# Sus scrofa LRRC1 (Leucine rich repeat containing 1)

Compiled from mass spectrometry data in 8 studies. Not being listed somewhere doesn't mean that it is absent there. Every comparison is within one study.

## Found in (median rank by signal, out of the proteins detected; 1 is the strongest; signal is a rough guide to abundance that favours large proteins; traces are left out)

• pancreatic ductal organoids: #2400 of 8300 (1 study)
• anterior pituitary cells: #2200 of 6400 (1 study)
• ileum: #1700 of 3300 (1 study)
• kidney: #2000 of 3300 (1 study)
• jejunum: #2200 of 3500 (1 study)
• stomach pylorus: #2100 of 3000 (1 study)
• proximal colon: #2400 of 3500 (1 study)
• lung: #3500 of 6100 (1 study)
• pancreas: #3800 of 6500 (2 studies, 3600 to 4100)

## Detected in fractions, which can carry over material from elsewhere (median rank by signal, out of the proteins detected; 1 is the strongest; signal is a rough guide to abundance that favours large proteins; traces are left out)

• gastric parietal cells, stimulation-associated vesicles: #690 of 2400 (1 study)